== Arabidopsis thaliana FDC1 Ferredoxin C 1, chloroplastic ==

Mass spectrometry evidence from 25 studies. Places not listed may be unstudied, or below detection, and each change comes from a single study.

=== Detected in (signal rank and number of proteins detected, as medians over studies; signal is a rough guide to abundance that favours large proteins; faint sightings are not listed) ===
- leaf	rank 1000 of 2700 (10 studies, middle half 630 to 1500)
- seedling	rank 1700 of 4800 (10 studies, middle half 1200 to 1800)
- whole plant	rank 1700 of 4600 (4 studies, 400 to 2400)

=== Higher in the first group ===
- 72 h white light vs 0 h (etiolated) — whole seedlings of Arabidopsis thaliana Col-0 grown 3 days in the dark — 1.8× (n=3)
- 96 h white light vs 0 h (etiolated) — whole seedlings of Arabidopsis thaliana Col-0 grown 3 days in the dark — 1.9× (n=3)
- light-grown vs dark-grown — Arabidopsis thaliana cell suspension cultures — 2× (n=4)

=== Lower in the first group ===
- iron deficiency vs control — rosette leaves of hydroponically grown Arabidopsis thaliana Col-0 plants — 31× (n=4)
- simultaneous copper and iron deficiency vs control — rosette leaves of hydroponically grown Arabidopsis thaliana Col-0 plants — 17× (n=4)
- pNHP2 line vs wild type — leaves of 28-day-old Arabidopsis thaliana plants — 1.7× (n=3)
- 150 mM NaCl for 2 days vs untreated, in Col-0 — seedlings of Arabidopsis thaliana Col-0 — 2.6× (n=3)
- var1-1 mutant vs wild type, under cold stress at 12 °C — whole Arabidopsis thaliana plants — 4.7× (n=3)
- carbon starvation vs control with carbon — Arabidopsis thaliana Col-0 plants — 2.1× (n=4)
- nitrogen starvation vs control with nitrogen — Arabidopsis thaliana Col-0 plants — 5.8× (n=4)
- carbon starvation vs control with carbon, in atg5 knockout — Arabidopsis thaliana plants — 15× (n=4)
- nitrogen starvation vs control with nitrogen, in atg5 knockout — Arabidopsis thaliana plants — 48× (n=4); this study has 3 more such comparisons